**cops4 COP9 signalosome complex subunit 4 in Danio rerio**

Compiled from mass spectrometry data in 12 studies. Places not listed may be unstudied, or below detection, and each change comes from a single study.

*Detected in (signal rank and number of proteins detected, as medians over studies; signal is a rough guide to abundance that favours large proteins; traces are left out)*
• sperm	#340 of 4700 (1 study)
• retina	#240 of 1300 (1 study)
• ventricle	#1000 of 5000 (1 study)
• brain	#440 of 800 (1 study)
• atrium	#1200 of 5300 (1 study)
• testis	#680 of 1100 (1 study)
• larva	#1600 of 6000 (1 study)
• eye	#1600 of 2700 (1 study)
• PAC2 cells	#2400 of 6400 (1 study)
• larval trunk	#2500 of 5700 (1 study)
• liver	#2400 of 5200 (1 study)
• embryo	#3100 of 5700 (2 studies, 2000 to 4100)